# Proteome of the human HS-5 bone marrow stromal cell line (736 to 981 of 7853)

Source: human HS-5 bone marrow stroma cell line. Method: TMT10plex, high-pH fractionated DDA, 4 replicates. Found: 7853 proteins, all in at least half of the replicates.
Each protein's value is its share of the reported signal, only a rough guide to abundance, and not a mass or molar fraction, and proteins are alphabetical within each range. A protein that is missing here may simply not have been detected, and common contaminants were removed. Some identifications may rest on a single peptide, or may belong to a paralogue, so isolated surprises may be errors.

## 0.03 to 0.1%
Gene	Protein name
AGPS	Alkyldihydroxyacetonephosphate synthase, peroxisomal
ATP2B4	Plasma membrane calcium-transporting ATPase 4
ATP5PD	ATP synthase peripheral stalk subunit d, mitochondrial
DDX18	ATP-dependent RNA helicase DDX18
DKC1	H/ACA ribonucleoprotein complex subunit DKC1
EFTUD2	116 kDa U5 small nuclear ribonucleoprotein component
EMC1	ER membrane protein complex subunit 1
EXOC5	Exocyst complex component 5
FNDC3B	Fibronectin type III domain-containing protein 3B
GNL3	Guanine nucleotide-binding protein-like 3
GOLIM4	Golgi integral membrane protein 4
GSTO1	Glutathione S-transferase omega-1
IARS2	Isoleucine--tRNA ligase, mitochondrial
ITGA6	Integrin alpha-6
KIAA1524	Protein CIP2A
MAN2A1	Alpha-mannosidase 2
MCM7	DNA replication licensing factor MCM7
OSBP	Oxysterol-binding protein 1
PABPC4	Polyadenylate-binding protein 4
PFKM	ATP-dependent 6-phosphofructokinase, muscle type
POR	NADPH--cytochrome P450 reductase
PPIF	Peptidyl-prolyl cis-trans isomerase F, mitochondrial
RAN	GTP-binding nuclear protein Ran
RPAP3	RNA polymerase II-associated protein 3
SERPINB1	Leukocyte elastase inhibitor
SH3KBP1	SH3 domain-containing kinase-binding protein 1
SRP54	Signal recognition particle subunit SRP54
SRSF1	Serine/arginine-rich-splicing factor 1
TGM2	Protein-glutamine gamma-glutamyltransferase 2
THOC2	THO complex subunit 2
XPO7	Exportin-7
ZFR	Zinc finger RNA-binding protein
ZYX	Zyxin

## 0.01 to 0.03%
Gene	Protein
ABCD3	ATP-binding cassette sub-family D member 3
ABR	Active breakpoint cluster region-related protein
ACAA2	3-ketoacyl-CoA thiolase, mitochondrial
ACBD3	Golgi resident protein GCP60
ACSL3	Fatty acid CoA ligase Acsl3
ADSL	Adenylosuccinate lyase
AKAP9	A-kinase anchor protein 9
ANKFY1	Rabankyrin-5
ANP32A	Acidic leucine-rich nuclear phosphoprotein 32 family member A
ANXA7	Annexin A7
ARHGAP35	Rho GTPase-activating protein 35
ARHGEF2	Rho guanine nucleotide exchange factor 2
ATP6V1E1	V-type proton ATPase subunit E 1
ATRX	Transcriptional regulator ATRX
ATXN10	Ataxin-10
ATXN2	Ataxin-2
BAG2	BAG family molecular chaperone regulator 2
BIRC6	Dual E2 ubiquitin-conjugating enzyme/E3 ubiquitin-protein ligase BIRC6
BSG	Basigin
BZW2	Basic leucine zipper and W2 domain-containing protein 2
CBR1	Carbonyl reductase [NADPH] 1
CDK5RAP3	CDK5 regulatory subunit-associated protein 3
CELF1	CUGBP Elav-like family member 1
CFL2	Cofilin-2
CHCHD3	MICOS complex subunit
CHORDC1	Cysteine and histidine-rich domain-containing protein 1
CLCC1	Chloride channel CLIC-like protein 1
CLTA	Clathrin light chain A
CNDP2	Cytosolic non-specific dipeptidase
COL12A1	Collagen alpha-1(XII) chain
COL5A1	Collagen alpha-1(V) chain
COPS2	COP9 signalosome complex subunit 2
COTL1	Coactosin-like protein
CPPED1	Serine/threonine-protein phosphatase CPPED1
CRYBG3	Very large A-kinase anchor protein
CS	Citrate synthase
CUL3	Cullin-3
CUL4A	Cullin-4A
CUL5	Cullin-5
DBN1	Drebrin
DBNL	Drebrin-like protein
DDX24	ATP-dependent RNA helicase DDX24
DHX30	ATP-dependent RNA helicase DHX30
DHX36	ATP-dependent DNA/RNA helicase DHX36
DLG5	Disks large homolog 5
DLST	Dihydrolipoyllysine-residue succinyltransferase component of 2-oxoglutarate dehydrogenase complex, mitochondrial
DNAJB4	DnaJ homolog subfamily B member 4
ECHS1	Enoyl-CoA hydratase, mitochondrial
EIF2A	Eukaryotic translation initiation factor 2A
EIF2AK2	Interferon-induced, double-stranded RNA-activated protein kinase
EIF2S2	Eukaryotic translation initiation factor 2 subunit 2
EIF2S3	Eukaryotic translation initiation factor 2 subunit 3
EIF3I	Eukaryotic translation initiation factor 3 subunit I
EIF5	Eukaryotic translation initiation factor 5
EML4	Echinoderm microtubule-associated protein-like 4
ENAH	Protein enabled homolog
EPHA2	Ephrin type-A receptor 2
ERP29	Endoplasmic reticulum resident protein 29
ERP44	Endoplasmic reticulum resident protein 44
ETF1	Eukaryotic peptide chain release factor subunit 1
EXOC1	Exocyst complex component 1
EXOC2	Exocyst complex component 2
FAM3C	Protein FAM3C
FKBP15	FK506-binding protein 15
FKBP7	Peptidyl-prolyl cis-trans isomerase FKBP7
FRYL	Protein furry homolog-like
FTSJ3	pre-rRNA 2'-O-ribose RNA methyltransferase FTSJ3
FXR1	RNA-binding protein FXR1
G3BP2	Ras GTPase-activating protein-binding protein 2
GALNT5	Polypeptide N-acetylgalactosaminyltransferase 5
GEMIN5	Gem-associated protein 5
GOLGA5	Golgin subfamily A member 5
GSTP1	Glutathione S-transferase P
HARS1	Histidine--tRNA ligase, cytoplasmic
HBS1L	HBS1-like protein
HGS	Hepatocyte growth factor-regulated tyrosine kinase substrate
HNRNPAB	Heterogeneous nuclear ribonucleoprotein A/B
HSPG2	Basement membrane-specific heparan sulfate proteoglycan core protein
IDH3A	Isocitrate dehydrogenase [NAD] subunit alpha, mitochondrial
ILF2	Interleukin enhancer-binding factor 2
IPO9	Importin-9
IQGAP3	Ras GTPase-activating-like protein IQGAP3
KIF4A	Chromosome-associated kinesin KIF4A
LARP7	La-related protein 7
LGMN	Legumain
LRPAP1	Alpha-2-macroglobulin receptor-associated protein
LTA4H	Leukotriene A-4 hydrolase
MACROH2A1	Core histone macro-H2A.1
MAP1S	Microtubule-associated protein 1S
MAP2K1	Dual specificity mitogen-activated protein kinase kinase 1
MAP2K3	Dual specificity mitogen-activated protein kinase kinase 3
MAP7D1	MAP7 domain-containing protein 1
MCM2	DNA replication licensing factor MCM2
MLEC	Malectin
MRC2	C-type mannose receptor 2
MSH2	DNA mismatch repair protein Msh2
MTA2	Metastasis-associated protein MTA2
MTDH	Protein LYRIC
MYLK	Myosin light chain kinase, smooth muscle
NAE1	NEDD8-activating enzyme E1 regulatory subunit
NANS	N-acetylneuraminate-9-phosphate synthase
NAT10	RNA cytidine acetyltransferase
NDC80	Kinetochore protein NDC80 homolog
NDUFV1	NADH dehydrogenase (Ubiquinone) flavoprotein 1, 51kDa, isoform CRA_c
NDUFV3	NADH dehydrogenase [ubiquinone] flavoprotein 3, mitochondrial
NNMT	Nicotinamide N-methyltransferase
NOLC1	Nucleolar and coiled-body phosphoprotein 1
NOP56	Nucleolar protein 56
NOP58	Nucleolar protein 58
NRDC	Nardilysin
NUP155	Nuclear pore complex protein Nup155
NUP98	Nuclear pore complex protein Nup98-Nup96
OGA	Protein O-GlcNAcase
OLA1	Obg-like ATPase 1
OXCT1	Succinyl-CoA:3-ketoacid coenzyme A transferase 1, mitochondrial
PAK2	Serine/threonine-protein kinase PAK 2
PARVA	Alpha-parvin
PBRM1	Protein polybromo-1
PCBP2	Poly(rC)-binding protein 2
PDIA5	Protein disulfide-isomerase A5
PFAS	Phosphoribosylformylglycinamidine synthase
PHB1	Prohibitin 1
PHLDB1	Pleckstrin homology-like domain family B member 1
PICALM	Phosphatidylinositol-binding clathrin assembly protein
PNN	Pinin
PPID	Peptidyl-prolyl cis-trans isomerase D
PPM1G	Protein phosphatase 1G
PPP5C	Serine/threonine-protein phosphatase
PRDX2	Peroxiredoxin-2
PRKAR1A	cAMP-dependent protein kinase type I-alpha regulatory subunit
PSIP1	PC4 and SFRS1-interacting protein
PSMA1	Proteasome subunit alpha type-1
PSMA7	Proteasome subunit alpha type-7
PSMB3	Proteasome subunit beta type-3
PSMD8	26S proteasome non-ATPase regulatory subunit 8
PTPN12	Tyrosine-protein phosphatase non-receptor type 12
PXDN	Peroxidasin homolog
PXN	Paxillin
RAB10	Ras-related protein Rab-10
RAB18	Ras-related protein Rab-18
RAB1A	Ras-related protein Rab-1A
RAB2A	Ras-related protein Rab-2A
RAB3GAP1	Rab3 GTPase-activating protein catalytic subunit
RAD23B	UV excision repair protein RAD23 homolog B
RANGAP1	Ran GTPase-activating protein 1
RAP1GDS1	Rap1 GTPase-GDP dissociation stimulator 1
RASA1	Ras GTPase-activating protein 1
RBM14	RNA-binding protein 14
RBM25	RNA-binding protein 25
RBM39	RNA-binding protein 39
RBMX	RNA-binding motif protein, X chromosome
RCC2	Protein RCC2
RFTN1	Raftlin
RHEB	GTP-binding protein Rheb
RIC8A	Chaperone Ric-8A
RPA1	Replication protein A 70 kDa DNA-binding subunit
RPL17	60S ribosomal protein L17
RPL21	Large ribosomal subunit protein eL21
RPL27	Large ribosomal subunit protein eL27
RPL30	Large ribosomal subunit protein eL30
RPL32	60S ribosomal protein L32
RPL34	Large ribosomal subunit protein eL34
RPL35	Large ribosomal subunit protein uL29
RPL9	Large ribosomal subunit protein uL6
RPS11	Small ribosomal subunit protein uS17
RPS15	40S ribosomal protein S15
RPS24	40S ribosomal protein S24
RRS1	Ribosome biogenesis regulatory protein homolog
RUVBL1	RuvB-like 1
SART3	Squamous cell carcinoma antigen recognized by T-cells 3
SCFD1	Sec1 family domain-containing protein 1
SEC16A	Protein transport protein Sec16A
SEC22B	Vesicle-trafficking protein SEC22b
SEC62	Translocation protein SEC62
SEC63	Translocation protein SEC63 homolog
SERPINB6	Serpin B6
SF3A1	Splicing factor 3A subunit 1
SH3BGRL	Adapter SH3BGRL
SHMT2	Serine hydroxymethyltransferase, mitochondrial
SLC25A5	ADP/ATP translocase 2
SLC25A6	ADP/ATP translocase 3
SMARCA4	SWI/SNF-related matrix-associated actin-dependent regulator of chromatin subfamily A member 4
SOD2	Superoxide dismutase
SPARC	SPARC
SPTLC1	Serine palmitoyltransferase 1
SRSF6	Serine/arginine-rich splicing factor 6
ST13	Hsc70-interacting protein
STT3A	Dolichyl-diphosphooligosaccharide--protein glycosyltransferase subunit STT3A
SVIL	Supervillin
TCIRG1	V-type proton ATPase 116 kDa subunit a 3
TENM3	Teneurin-3
TMED2	Transmembrane emp24 domain-containing protein 2
TMEM214	Transmembrane protein 214
TMEM43	Transmembrane protein 43
TMOD3	Tropomodulin-3
TMPO	Lamina-associated polypeptide 2, isoform alpha
TMTC3	Protein O-mannosyl-transferase TMTC3
TNC	Tenascin
TOM1	Target of Myb1 membrane trafficking protein
TRIOBP	TRIO and F-actin-binding protein
TUBB	Tubulin beta chain
U2AF2	Splicing factor U2AF 65 kDa subunit
U2SURP	U2 snRNP-associated SURP motif-containing protein
UBE2O	(E3-independent) E2 ubiquitin-conjugating enzyme
UFL1	E3 UFM1-protein ligase 1
USP10	Ubiquitin carboxyl-terminal hydrolase 10
USP9X	Ubiquitin carboxyl-terminal hydrolase 9X
VAPB	Vesicle-associated membrane protein-associated protein B/C
WARS1	Tryptophan--tRNA ligase, cytoplasmic
WDHD1	WD repeat and HMG-box DNA-binding protein 1
WDR11	WD repeat-containing protein 11
XRN1	5'-3' exoribonuclease 1
YWHAH	14-3-3 protein eta